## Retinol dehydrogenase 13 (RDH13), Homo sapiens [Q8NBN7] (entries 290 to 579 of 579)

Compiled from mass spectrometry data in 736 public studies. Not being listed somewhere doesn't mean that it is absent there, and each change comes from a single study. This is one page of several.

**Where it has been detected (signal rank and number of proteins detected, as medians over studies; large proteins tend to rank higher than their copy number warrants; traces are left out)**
• Flp-In 293 cells | rank 3600 of 7700 (1 study)
• neural stem cells | rank 3800 of 8400 (2 studies, 3600 to 4000)
• Panc-1 cells | rank 3300 of 6600 (5 studies, 2700 to 3700)
• pancreatic cancer cell lines | rank 2400 of 3500 (1 study)
• perirhinal cortex | rank 2900 of 4900 (1 study)
• platelets | rank 2500 of 3500 (3 studies, 2100 to 2600)
• double-positive cells | rank 3100 of 5800 (1 study)
• peripheral blood AML blasts | rank 3100 of 5500 (1 study)
• colon mucosa | rank 2800 of 4600 (2 studies, 2200 to 3400)
• A549 cells (Homo sapiens with Influenza A virus) | rank 3500 of 7100 (4 studies, 2000 to 4500)
• OCI-Ly1 cells | rank 3700 of 7900 (1 study)
• lung tumor | rank 3400 of 6800 (2 studies, 2800 to 4000)
• iPSC-derived retinal pigment epithelium | rank 3600 of 7600 (1 study)
• medulloblastoma | rank 3600 of 7700 (2 studies, 3100 to 4100)
• cultured cancer cells | rank 3800 of 8300 (1 study)
• pancreatic tumor | rank 3800 of 8200 (2 studies, 3500 to 4100)
• DU145 cells | rank 3300 of 6200 (2 studies, 3000 to 3600)
• CD8+ CAR-T cells | rank 3300 of 6400 (1 study)
• endothelial colony forming cells | rank 3800 of 8300 (1 study)
• peripheral blood leukocytes | rank 2700 of 4100 (1 study)
• SNU-387 cells | rank 3300 of 6300 (2 studies, 3200 to 3500)
• peripheral blood mononuclear cells | rank 3300 of 6100 (4 studies, 2200 to 4100)
• hESC-derived organoids | rank 3600 of 7200 (1 study)
• T47D cells | rank 3200 of 5700 (2 studies)
• MDA-MB-415 cells | rank 2700 of 4000 (1 study)
• SK-N-BE(2) cells | rank 3700 of 7600 (1 study)
• BT-549 cells | rank 3700 of 7500 (1 study)
• colon cancer cells | rank 3300 of 6100 (1 study)
• A549-ACE2 cells (Homo sapiens with Severe acute respiratory syndrome coronavirus 2) | rank 3000 of 5200 (3 studies, 2100 to 3300)
• MCF7 and T47D cells | rank 3600 of 7400 (1 study)
• UM-UC-3 cells | rank 3000 of 5200 (1 study)
• OE33 cells | rank 3100 of 5500 (1 study)
• Mono-Mac-6 cells | rank 3300 of 6000 (1 study)
• lung | rank 4000 of 8800 (3 studies, 3600 to 4100)
• HCC1937 cells | rank 2700 of 4100 (1 study)
• HL-60 cells | rank 3100 of 5400 (3 studies, 1800 to 3600)
• OCI-AML2 cells | rank 3100 of 5200 (2 studies, 2500 to 3700)
• urothelial tumoroids | rank 2600 of 3800 (1 study)
• pericytes | rank 3400 of 6500 (1 study)
• AML cells | rank 3200 of 5700 (3 studies, 2600 to 3900)
• H4 cells | rank 3100 of 5100 (1 study)
• ovarian clear cell carcinoma cells | rank 3300 of 6100 (1 study)
• MD55A3 cells | rank 3800 of 7700 (1 study)
• SU.86.86 cells | rank 3800 of 7900 (1 study)
• pancreatic duct-like organoids | rank 3100 of 5200 (2 studies, 2800 to 3400)
• differentiated neural progenitor cells | rank 3300 of 5900 (1 study)
• HMy2.C1R cells | rank 3800 of 7700 (1 study)
• OVCAR-8 cells | rank 3500 of 6600 (1 study)
• cortical organoids | rank 3200 of 5500 (2 studies, 3100 to 3400)
• SK-MEL-2 cells | rank 3500 of 6600 (1 study)
• A549 cells (Homo sapiens with Influenza B virus) | rank 3200 of 5300 (1 study)
• EOL-1 cells | rank 3300 of 5900 (1 study)
• TT cells | rank 3900 of 8100 (1 study)
• lung endothelial cells | rank 4000 of 8500 (1 study)
• PNT1A cells | rank 3200 of 5300 (1 study)
• DAOY cells | rank 3700 of 7000 (1 study)
• HMC3 cells | rank 3900 of 8100 (2 studies, 2800 to 5100)
• HaCaT cells (Homo sapiens with Human alphaherpesvirus 1) | rank 3300 of 5800 (1 study)
• embryonic stem cells | rank 3700 of 7100 (6 studies, 1900 to 4900)
• MDA-MB-231 cells | rank 3500 of 6200 (13 studies, middle half 2900 to 4500)
• luminal progenitor cells | rank 3400 of 5800 (1 study)
• intestinal organoid monolayers (Homo sapiens with microbial community) | rank 3500 of 6300 (1 study)
• intestinal epithelial cell monolayers | rank 3300 of 5500 (1 study)
• kidney tubular epithelial cells | rank 4300 of 9200 (1 study)
• Capan-2 cells | rank 3100 of 4900 (1 study)
• EA.hy926 cells | rank 4000 of 7900 (2 studies, 3600 to 4300)
• MDA-MB-468 cells | rank 3600 of 6700 (3 studies, 2900 to 3800)
• colorectal cancer organoids | rank 3500 of 6300 (2 studies, 3400 to 3700)
• anterior lens capsule | rank 3300 of 5500 (1 study)
• HUVEC | rank 3900 of 7500 (4 studies, 1800 to 4600)
• OCI-AML5 cells | rank 3400 of 5900 (1 study)
• pericytes (Homo sapiens with Human immunodeficiency virus 1 with Severe acute respiratory syndrome coronavirus 2) | rank 3600 of 6500 (1 study)
• monocyte-derived macrophages | rank 3400 of 5900 (3 studies, 3200 to 3500)
• SKOV3-IP1 cells | rank 3600 of 6300 (1 study)
• KG-1a cells | rank 3500 of 6000 (1 study)
• enteroids | rank 3600 of 6300 (1 study)
• induced pluripotent stem cells | rank 4000 of 7800 (13 studies, middle half 2400 to 4500)
• LPS141 cells | rank 3700 of 6600 (1 study)
• HUVEC-CS cells | rank 3500 of 5900 (1 study)
• organotypic epidermis | rank 3700 of 6700 (1 study)
• iPSC-derived cardiac cells | rank 3700 of 6800 (1 study)
• A375 cells | rank 3700 of 6800 (7 studies, 3200 to 4700)
• JJN-3 cells | rank 4200 of 8400 (1 study)
• dermal fibroblasts | rank 3400 of 5700 (2 studies, 1700 to 5200)
• HepAD38 cells | rank 3000 of 4400 (1 study)
• pericytes (Homo sapiens with Severe acute respiratory syndrome coronavirus 2) | rank 3700 of 6500 (1 study)
• OV81.2 cells | rank 3900 of 7200 (1 study)
• KCNR cells | rank 4300 of 8700 (1 study)
• peripheral blood leukemia cells | rank 3400 of 5600 (3 studies, 3200 to 3900)
• naive pluripotent stem cells | rank 3000 of 4300 (1 study)
• OECM-1 cells | rank 3700 of 6700 (1 study)
• SK-OV-3 cells | rank 3200 of 4900 (2 studies, 3100 to 3300)
• iPSC-derived neurons | rank 4000 of 7500 (4 studies, 3300 to 5600)
• HFFF2 cells (Homo sapiens with Human betaherpesvirus 5) | rank 3800 of 6800 (1 study)
• brain endothelial cells | rank 4200 of 8500 (1 study)
• EGI-1 cells | rank 3500 of 5800 (1 study)
• tumor pericytes | rank 3500 of 5600 (1 study)
• ovarian carcinoma | rank 3100 of 4400 (1 study)
• urinary bladder | rank 3100 of 4600 (1 study)
• astrocytes (Homo sapiens with Human immunodeficiency virus 1 with Severe acute respiratory syndrome coronavirus 2) | rank 3500 of 5600 (1 study)
• Jurkat cells | rank 4000 of 7500 (7 studies, 2600 to 5100)
• iPSC-derived neuronal cells | rank 4100 of 7600 (1 study)
• A549 cells (Homo sapiens with Simian adenovirus Y25 with Severe acute respiratory syndrome coronavirus 2) | rank 3700 of 6400 (1 study)
• hepatic stellate cells | rank 3800 of 6400 (1 study)
• NB4 cells | rank 3600 of 6000 (1 study)
• Caco-2 cells | rank 3900 of 6800 (3 studies, 1800 to 4700)
• SD-1 cells | rank 3600 of 5700 (1 study)
• aortic endothelial cells | rank 4400 of 8600 (1 study)
• dentate gyrus | rank 3300 of 4900 (1 study)
• LS1034 cells | rank 4200 of 7900 (1 study)
• ARPE-19 cells | rank 3900 of 6600 (2 studies, 3400 to 4300)
• articular chondrocytes | rank 4100 of 7200 (1 study)
• valve interstitial cells | rank 4100 of 7600 (1 study)
• mammary xenograft tumor (Homo sapiens with Mus musculus) | rank 4300 of 8100 (1 study)
• melanoma | rank 4100 of 7300 (1 study)
• astrocytes (Homo sapiens with Severe acute respiratory syndrome coronavirus 2) | rank 3600 of 5600 (1 study)
• COR-L24 cells | rank 4400 of 8500 (1 study)
• cultured adipocytes | rank 3700 of 6000 (1 study)
• testis | rank 3700 of 5700 (1 study)
• K029A cells | rank 3900 of 6600 (1 study)
• U937 cells | rank 3900 of 6400 (3 studies, 2900 to 4200)
• D283 Med cells | rank 4800 of 9600 (1 study)
• BT-20 cells | rank 4400 of 8100 (1 study)
• ML-2 cells | rank 3800 of 5800 (1 study)
• sperm | rank 3900 of 6300 (2 studies, 2500 to 5400)
• WM239A cells | rank 4200 of 7200 (1 study)
• HFFF-TERT fibroblasts (Homo sapiens with Human betaherpesvirus 5) | rank 4400 of 7800 (1 study)
• JeKo-1 cells | rank 3700 of 5500 (1 study)
• embryoid bodies | rank 5000 of 9500 (1 study)
• MM6 cells | rank 3900 of 5900 (1 study)
• liver sinusoidal endothelial cells | rank 4200 of 6800 (1 study)
• A-498 cells | rank 4400 of 7400 (1 study)
• GAMG cells | rank 4400 of 7400 (1 study)
• SIG-M5 cells | rank 3900 of 5800 (1 study)
• iPSC-derived neural cells | rank 4700 of 8300 (1 study)
• JHOC-5 cells | rank 4300 of 6900 (2 studies, 3300 to 5200)
• HCCLM3 cells | rank 3900 of 5800 (1 study)
• fibroblasts (Homo sapiens with Human betaherpesvirus 5) | rank 4300 of 6900 (1 study)
• U1 cells (Homo sapiens with Human immunodeficiency virus 1) | rank 4100 of 6400 (1 study)
• cultured breast cell line | rank 4300 of 6900 (1 study)
• lentoid bodies | rank 4900 of 8700 (1 study)
• NALM-6 cells | rank 4800 of 8100 (1 study)
• MAST109 cells | rank 5000 of 8700 (1 study)
• choroid plexus organoids | rank 4200 of 6300 (1 study)
• fibroblasts | rank 4700 of 7600 (1 study)
• NCI-H929 cells | rank 5000 of 8500 (1 study)
• hTERT RPE-1 cells | rank 4800 of 7800 (2 studies, 4200 to 5400)
• 1321N1 cells | rank 5600 of 11000 (1 study)
• MOLT-4 cells | rank 4300 of 6100 (1 study)
• osteosarcoma cells | rank 4600 of 7100 (1 study)
• MelJuSo cells | rank 4500 of 6700 (1 study)
• breast | rank 4700 of 7300 (1 study)
• HFFF2 cells | rank 4600 of 6700 (1 study)
• U2OS cells | rank 5300 of 8800 (2 studies, 5000 to 5500)
• prostate cancer organoids | rank 4800 of 7100 (1 study)
• pancreatic neuroendocrine neoplasm | rank 4700 of 7000 (1 study)
• mesangial cells | rank 4700 of 6800 (1 study)
• osteoblasts | rank 4800 of 7100 (1 study)
• Mast97 cells | rank 5400 of 8700 (1 study)
• foreskin fibroblasts | rank 5600 of 9000 (1 study)
• HFFF-TERT fibroblasts (Homo sapiens with human cytomegalovirus) | rank 5100 of 7300 (1 study)
• lymphoma cell lines | rank 5800 of 9100 (1 study)

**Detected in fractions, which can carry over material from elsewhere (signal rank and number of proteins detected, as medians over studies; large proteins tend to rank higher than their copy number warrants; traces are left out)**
• HCT116 cells, mitochondria | rank 240 of 1900 (2 studies, 180 to 290)
• K562 cells, mitochondria | rank 380 of 3100 (1 study)
• K562 cells, mitochondria insoluble fraction | rank 600 of 2700 (1 study)
• SH-SY5Y cells, mitochondria | rank 650 of 3000 (1 study)
• kidney tubulointerstitium, cellular fraction | rank 570 of 2000 (1 study)
• HEK293T cells, mitochondria | rank 740 of 2800 (3 studies, 530 to 850)
• HEK293 cells, mitochondria | rank 1100 of 5600 (4 studies, 390 to 1600)
• HCT116 cells, nucleus | rank 1100 of 4700 (1 study)
• angular gyrus, sarkosyl-insoluble fraction | rank 2000 of 7500 (1 study)
• glioblastoma cells, mitochondria-associated membranes | rank 2100 of 7500 (1 study)

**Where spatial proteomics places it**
• mitochondrion | U2OS cells, NCI-H1568 cells, NCI-H1975 cells, NCI-H2009 cells, Flp-In 293 cells, MRC-5 cells, fibroblasts, HFFF2 cells, liver, HEK293 cells, SGBS adipocytes, THP-1 cells, iNeurons, iPSC-CMs, A549 cells

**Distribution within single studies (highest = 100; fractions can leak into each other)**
• endometrium cancer cell lines 100, prostate cancer cell lines 90, ovary cancer cell lines 87, large intestine cancer cell lines 86, down to autonomic ganglia cancer cell lines 33
• SK-BR-3 cells 100, HCC1937 cells 69, HCC1569 cells 50, HCC1954 cells 49, down to HCC70 cells 41
• HCC2157 cells 100, HCC1937 cells 83, SUM185PE cells 60, BT-549 cells 59, down to MDA-MB-231 cells 46
• HT-29 cells 100, RKO cells 28, induced pluripotent stem cells 26
• ME-1 cells 100, SET-2 cells 82, HEL92.1.7 cells 71, PLB-985 cells 64, down to OCI-AML3 cells 11
• SK-MEL-1 cells 100, SH-4 cells 51, SK-MEL-3 cells 51, RPMI-7951 cells 25, down to A375 cells 19
• MN-60 cells 100, TALL-104 cells 90, COG-LL-402h cells 84, TANOUE cells 77, down to COG-LL-394h cells 9
• KYSE-270 cells 100, SU.86.86 cells 32, TT cells 31, COR-L24 cells 25
• CAL-33 cells 100, HEK293T cells 57, Jurkat cells 41, SK-N-AS cells 21
• HCT116 cells 100, HEK293T cells 52, RPE1 cells 40, U2OS cells 15
• HuH-1 cells 100, SNU-182 cells 99, HepG2 cells 97, Hep3B cells 95, down to HLE cells 33
• K562 cells 100, NCI-H1975 cells 48, NCI-H2030 cells 42, MCF7 cells 40, down to LPS141 cells 15
• HPAC cells 100, PANC-1 cells 58, MIA PaCa-2 cells 38, AsPC-1 cells 33, down to Panc 10.05 cells 7
• HuH-1 cells 100, SNU-182 cells 98, HepG2 cells 97, Hep3B cells 95, down to HLF cells 33
• OVSAHO cells 100, KURAMOCHI cells 98, IGROV1 cells 84, CaOV3 cells 56, down to SK-OV-3 cells 32
• fractions of MDA-MB-231 cells: motile vesicles 100, blebbisomes 66, large extracellular vesicles 58, small extracellular vesicles 7

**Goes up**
• RTCB knockout vs non-targeting control, both pre-treated with interferon alpha, in human A549 lung adenocarcinoma cells pre-treated with interferon alpha: 2× (n=4)
• DZNep vs vehicle, mock-infected, in primary normal human bronchial epithelial cells (NHBE) grown in culture: 1.7× (n=6)
• DZNep vs vehicle, SARS-CoV infected, in primary normal human bronchial epithelial cells (NHBE) grown in culture: 1.6× (n=6)
• DZNep vs vehicle, SARS-CoV-2 infected, in primary normal human bronchial epithelial cells (NHBE) grown in culture: 1.8× (n=6)
• conversion into adipocyte-like cells vs non-converted fibroblasts, in normal human dermal fibroblasts cultured in vitro: 1.8× (n=6)
• 14 days of differentiation (PBS) vs undifferentiated, in human neural stem cells differentiated in culture for 14 days vs human neural stem cells in culture: 1.7× (n=3)
• 60 days of differentiation vs undifferentiated stem cells, in human neocortex-derived neuroepithelial stem cell cultures: 2.1× (n=3)
• 120 days of differentiation vs undifferentiated stem cells, in human neocortex-derived neuroepithelial stem cell cultures: 2.1× (n=2)
• rosiglitazone vs solvent control, in adipocytes differentiated in culture from stromal vascular fraction cells of human subcutaneous adipose tissue: 3.6× (n=7)
• hypoxia (1% O2, 1 week) vs normoxia (21% O2), in human HEK293 wild-type cells: 1.8× (n=3)
• HCMV infection (72 h) vs mock, in wild-type cells, in human HFF-1 foreskin fibroblasts: 2.6× (n=4)
• HCMV infection (48 h) vs mock, in ZAP knockout cells, in human HFF-1 foreskin fibroblasts: 2.5× (n=4)
• HCMV infection (72 h) vs mock, in ZAP knockout cells, in human HFF-1 foreskin fibroblasts: 2× (n=4)
• Torin2 (24 h) vs DMSO, in human HMC3 microglial cells: 1.6× (n=3)
• Ngn2-induced neurons (18 days) vs hiPSCs, in human hiPSC-derived Ngn2-induced neurons vs human hiPSCs: 5.6× (n=2)
• ATG12 knockout vs wild type, in day-12 induced neurons derived from human H9 embryonic stem cells: 1.7× (n=3)
• day 40 neurons vs undifferentiated iPSCs, in human iPSC-derived NGN2-induced glial-free excitatory neurons (igNeurons) differentiated from iPSCs: 2× (n=3)
• day 60 vs day 5 of maturation, wild type, in human iPSC-derived cardiomyocytes: 7.4× (n=3)
• day 60 vs day 5 of maturation, cTnC D65A mutant, in human iPSC-derived cardiomyocytes: 11× (n=3)
• day 17 of differentiation vs day 0, in human induced pluripotent stem cells differentiated into keratinocytes in culture: 2× (n=5)
• day 7 of neuronal differentiation vs undifferentiated iPSCs, in human KOLF2.1J iPSCs differentiated into neurons in culture: 2.2× (n=5)
• day 10 of neuronal differentiation vs undifferentiated iPSCs, in human KOLF2.1J iPSCs differentiated into neurons in culture: 3.2× (n=5)
• day 14 of neuronal differentiation vs undifferentiated iPSCs, in human KOLF2.1J iPSCs differentiated into neurons in culture: 3.2× (n=5)
• day 21 of neuronal differentiation vs undifferentiated iPSCs, in human KOLF2.1J iPSCs differentiated into neurons in culture: 2.2× (n=5)
• day 28 of neuronal differentiation vs undifferentiated iPSCs, in human KOLF2.1J iPSCs differentiated into neurons in culture: 2.7× (n=5)
• day 7 of differentiation vs day 0 iPSCs, in human Ff-I01 iPSCs differentiated into hepatocyte-like cells in 2D culture: 1.7× (n=3)
• day 13 of differentiation vs day 0 iPSCs, in human Ff-I01 iPSCs differentiated into hepatocyte-like cells in 2D culture: 1.5× (n=3)
• day 17 of differentiation vs day 0 iPSCs, in human Ff-I01 iPSCs differentiated into hepatocyte-like cells in 2D culture: 3.5× (n=2)
• day 21 of differentiation vs day 0 iPSCs, in human Ff-I01 iPSCs differentiated into hepatocyte-like cells in 2D culture: 2.3× (n=3)
• chromophobe renal cell carcinoma tumour vs adjacent healthy kidney tissue, in adjacent non-tumour kidney tissue from patients with chromophobe renal cell carcinoma: 3.3× (n=10)
• differentiation day 1 (24 h) vs proliferating myoblasts (day -1), in immortalized human KM155C25 skeletal muscle satellite cells: 1.3× (n=3)
• differentiation day 2 (48 h) vs proliferating myoblasts (day -1), in immortalized human KM155C25 skeletal muscle satellite cells: 1.4× (n=3)
• differentiation day 3 (72 h) vs proliferating myoblasts (day -1), in immortalized human KM155C25 skeletal muscle satellite cells: 1.4× (n=3)
• differentiation day 4 (96 h) vs proliferating myoblasts (day -1), in immortalized human KM155C25 skeletal muscle satellite cells: 1.4× (n=3)
• LNCaP prostate cancer cells vs benign RWPE-1 cells, both in MEM, in human LNCaP prostate cancer cells vs human RWPE-1 benign prostate epithelial cells: 1.9× (n=3)
• tamoxifen-resistant (TAMR) vs parental, both serum-starved and unstimulated, in human MCF7 breast cancer cells: 1.7× (n=3)
• JPH203 vs untreated, in human MIA PaCa-2 pancreatic cancer cells: 1.3× (n=3)
• day 59 duct-like organoids vs day 13 pancreatic progenitors, in pancreatic cells differentiated in vitro from human embryonic stem cell line HUES8: 3.2× (n=3)
• day 18 vs day 0 of neuronal induction, 2D culture, in human ReNcell neural stem cells differentiated into neurons: 1.8× (n=2)
• day 3 vs day 0 of neuronal induction, 3D culture, in human ReNcell neural stem cells differentiated into neurons: 1.3× (n=2)
• day 8 vs day 0 of neuronal induction, 3D culture, in human ReNcell neural stem cells differentiated into neurons: 1.5× (n=2)
• day 18 vs day 0 of neuronal induction, 3D culture, in human ReNcell neural stem cells differentiated into neurons: 1.6× (n=2)
• retinoic acid in 10% FBS for 6 days vs undifferentiated, in human SH-SY5Y neuroblastoma cells: 1.8× (n=3)
• differentiation for 10 days vs undifferentiated, wild type, in human SH-SY5Y neuroblastoma cells: 2.4× (n=3)
• long-term endurance training vs untrained, in men, in vastus lateralis skeletal muscle of adult men: 1.4× (n=9)
• long-term endurance training vs untrained, in women, in vastus lateralis skeletal muscle of adult women: 1.3× (n=8)
• 8 weeks of endurance training (resting biopsy) vs baseline resting, in vastus lateralis muscle biopsies of sedentary adults with overweight or obesity: 1.6× (n=25)
• PMA-differentiated M0 macrophages vs undifferentiated THP-1 monocytes, in PMA-differentiated human THP-1 macrophages vs human THP-1 cells: 1.7× (n=3)
• temozolomide for 6 days vs untreated, in human U251 glioblastoma cells under continuous temozolomide treatment: 1.6× (n=5)
• temozolomide for 10 days vs untreated, in human U251 glioblastoma cells under continuous temozolomide treatment: 1.6× (n=5)
• TBXT-inhibiting DARPin D4 vs control DARPin E3_5, both with non-targeting sgRNA, in human UM-Chor1 chordoma cells expressing Cas9: 1.8× (n=3)
• TBXT-inhibiting DARPin D4 vs control DARPin E3_5, both with IGFBP3 knockout, in human UM-Chor1 chordoma cells expressing Cas9: 1.9× (n=3)

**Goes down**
• PeS-9 (4 µM, 48 h) vs DMSO vehicle, in human 22Rv1 prostate cancer cells: 1.6× (n=3)
• TGS1 knockdown vs control shRNA, in human acute myeloid leukaemia cells: 1.6× (n=3)
• SARS-CoV-2 infection vs mock, in primary human brain astrocytes cultured from healthy cortical tissue: 1.7× (n=3)
• HIV-1 and SARS-CoV-2 co-infection vs mock, in primary human brain astrocytes cultured from healthy cortical tissue: 1.5× (n=3)
• BT-549 triple-negative breast cancer cells vs non-tumorigenic MCF-10A cells, in human BT-549 breast cancer cells vs human MCF-10A breast epithelial cells: 2.4× (n=9)
• day 120 vs day 0 of differentiation, in human cerebral organoids derived from stem cells: 1.4× (n=4)
• colorectal cancer vs adenoma, in colorectal carcinoma tissue vs colorectal adenoma tissue: 1.7× (n=30)
• Alzheimer's disease (Braak 4-6) vs non-demented controls (Braak 0-3), in frontal cortex tissue homogenates from human donors: 1.7× (n=30)
• cerebral amyloid angiopathy vs non-demented controls (Braak 0-3), in frontal cortex tissue homogenates from human donors: 2× (n=5)
• COX6B1 knockout vs wild type, in human HEK293 cells: 2× (n=3)
• MG132 vs DMSO in complete medium, in human HEK293T cells: 1.6× (n=4)
• MLN4924 vs DMSO in complete medium, in human HEK293T cells: 1.9× (n=4)
• HNF4A DNA-binding domain deletion vs wild type, at day 9, in hepatic progenitor cells (day 9 of differentiation) derived from human embryonic stem cells: 1.9× (n=4)
• HNF4A DNA-binding domain deletion vs wild type, at day 16, in immature hepatocytes (day 16 of differentiation) derived from human embryonic stem cells: 1.7× (n=4)
• HK83 Δhcp vs wild-type HK83, both with A. actinomycetemcomitans JP2, in immortalized human gingival keratinocyte HGEK-16 cells: 2× (n=6)
• 25 µM mitragynine (24 h) vs DMSO vehicle, in human HT-29 colorectal adenocarcinoma cells: 1.6× (n=5)
• day 7 vs day 0 of differentiation, in human imBMEP-A immortalized bone marrow erythroid progenitor cells: 2.4× (n=8)
• chronic BRAF-inhibitor resistant vs parental, both DMSO-treated, in human K029A melanoma cells: 1.8× (n=3)
• MYLIP knockdown vs non-targeting control, in lysosomes isolated by Lyso-IP from human K562 CRISPRi cells (total lysosomal extract): 1.4× (n=3)
• ATP6V1E1 knockdown vs non-targeting control, in lysosomes isolated by Lyso-IP from human K562 CRISPRi cells (total lysosomal extract): 1.4× (n=3)
• lung tumor vs normal tumor-adjacent tissue, in lung tissue of non-small cell lung cancer patients: 1.6× (n=25)
• CL1-5 cell line vs CL1-0 cell line, in membrane proteins from human lung adenocarcinoma cell lines: 2.7× (n=3)
• TGF-β1 (10 days) vs untreated, in human MCF10A cells: 1.7× (n=2)
• cisplatin-resistant vs cisplatin-sensitive, in human MDA-MB-231 triple-negative breast cancer cells: 2.1× (n=3)
• MDA-MB-231 triple-negative breast cancer cells vs non-tumorigenic MCF-10A cells, in human MDA-MB-231 breast cancer cells vs human MCF-10A breast epithelial cells: 7.7× (n=9)
• STAU1 knockdown vs control, in human RD embryonal rhabdomyosarcoma cells: 1.8× (n=3)
• 48 h after enzymatic dissociation vs undissociated monolayer, in human induced pluripotent stem cell-derived retinal pigment epithelium monolayers: 1.4× (n=3)
• SW620 vs SW480 cells, in human SW620 colorectal adenocarcinoma cells vs human SW480 colorectal adenocarcinoma cells: 1.4× (n=3)

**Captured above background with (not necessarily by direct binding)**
• RP11-433J24.5 microprotein pull-down vs FLAG control, in anti-FLAG pull-downs from human cells expressing FLAG-tagged constructs: quantified only in RP11-433J24.5 bait (n=3)
• COX4-Flag pull-down vs COA7 knockout control, in anti-FLAG pull-downs from human cultured cells: 2.5× (n=3)
• x-alk-IAA probe with UV vs without UV, in neutravidin pull-downs of clicked probe-labeled proteins from human epithelial cancer cells: 8.6× (n=4)
• C-terminally FLAG-HA-tagged FAM98A pull-down vs parental cells without construct, in anti-FLAG pull-downs from human HEK Flp-In T-REx 293 cells: 2.2× (n=3)
• FLAG-TOM20 pull-down vs control pull-down, in anti-FLAG pull-downs of mitochondria from human HEK293 Flp-In T-REx cells: 2.4× (n=4)
• anti-SSBP1 antibody vs control IgG, in antibody-guided proximity-labeling pull-downs from human HEK293T cells: quantified only in SSBP1 antibody (n=3)
• POU5F1B-HA pull-down vs GFP control, in anti-HA pull-downs from human HT29 colorectal cancer cells with doxycycline-induced transgene: 2.7× (n=3)
• TLR7 probe vs IgG control, in streptavidin pull-downs of cell-surface proximity-labelled human MEL562 melanoma cells: 7.4× (n=3)
• 5' cap ssRNA vs 5' hydroxyl ssRNA, in nucleic acid affinity pull-downs from lysates of human THP-1 cells: 2.2× (n=3)

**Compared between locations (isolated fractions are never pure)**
• late vs early endosomes, infected without amphotericin B, in Homo sapiens A549 cells: 2.3× higher (n=3)
• membrane/organelle fraction vs cytosol, resting cells, in Homo sapiens CD4+ T cells: 5.1× higher (n=3)
• cultured fibroblasts vs cultured keratinocytes, in Homo sapiens: 3.3× lower (n=5)
• immortalized HCMEC/D3 cells vs primary HBMVEC, in Homo sapiens: 2.1× lower (n=3)
• HCT116 vs HCT15 cells, both with BSA vehicle, in Homo sapiens: 1.8× higher (n=6)
• HepG2 cells vs PH5CH hepatocytes, in Homo sapiens: 2.5× higher (n=3)
• HT-29 cells vs iPSCs, in Homo sapiens: 3.7× higher (n=3)
• KURAMOCHI vs NIHOVCAR3 cells, in Homo sapiens: 1.7× higher (n=6)
• KURAMOCHI vs CAOV3 cells, in Homo sapiens: 1.7× higher (n=6)
• liver sinusoidal endothelial cells vs hepatocytes, in Homo sapiens: 3.2× lower (n=3)
• MoVes vs small EVs, in extracellular vesicles from human MDA-MB-231 breast cancer cells: 14× higher (n=3)
• hSYN1::dTomato+ neurons vs SOX2::EGFP+ progenitors at day 90, in Homo sapiens: 1.3× higher (n=3)